== CUE4 (CUE domain-containing protein CUE4), Saccharomyces cerevisiae [Q04201] ==

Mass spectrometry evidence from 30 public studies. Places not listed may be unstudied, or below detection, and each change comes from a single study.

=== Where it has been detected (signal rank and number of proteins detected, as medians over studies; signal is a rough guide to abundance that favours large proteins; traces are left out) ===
- colonies	no. 1300 of 2500 (1 study)
- meiotic cells	no. 1300 of 2600 (1 study)
- cultured cells	no. 2000 of 3700 (22 studies, middle half 1400 to 2200)

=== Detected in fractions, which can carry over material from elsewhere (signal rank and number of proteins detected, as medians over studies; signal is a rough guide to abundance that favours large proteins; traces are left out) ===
- cultured cells, 6,000 g pellet	no. 880 of 4000 (1 study)
- cultured cells, mitochondria	no. 900 of 4100 (1 study)
- cultured cells, 1,000 g pellet	no. 1000 of 3900 (1 study)
- cultured cells, 3,000 g pellet	no. 1200 of 3900 (1 study)

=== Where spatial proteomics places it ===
- endoplasmic reticulum	yeast cells

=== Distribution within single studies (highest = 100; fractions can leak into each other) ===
- fractions of cultured cells: ER membranes, Rtn1 immunoisolation 100, carbonate-washed membranes 25, crude membranes 8, whole 5
- fractions of cultured cells: 6,000 g pellet 100, 1,000 g pellet 98, 3,000 g pellet 74, 12,000 g pellet 43, down to 24,000 g pellet 15

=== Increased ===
- diploid SK1 budding yeast cells; 10 h vs 0 h in sporulation medium: 1.6x (n=3)

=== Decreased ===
- whole-cell lysates of W303 yeast expressing V5-Pdr3; PSD1 overexpression import stress vs no stress: 1.5x (n=3)

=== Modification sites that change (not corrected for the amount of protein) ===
- S48 phosphorylation (Q04201): Saccharomyces cerevisiae wild-type cells grown in synthetic dextrose complete medium; nitrogen starvation vs exponential growth, wild type: 1.6x higher (n=6)
- S48 phosphorylation (Q04201): Saccharomyces cerevisiae BY4741 cells; starvation vs exponential growth: 2.1x higher (n=2)
- S54 phosphorylation (Q04201): Saccharomyces cerevisiae wild-type cells grown in synthetic dextrose complete medium; nitrogen starvation vs exponential growth, wild type: 3.5x higher (n=6)
- T44 phosphorylation (Q04201): Saccharomyces cerevisiae wild-type cells grown in synthetic dextrose complete medium; nitrogen starvation vs exponential growth, wild type: 1.7x higher (n=6)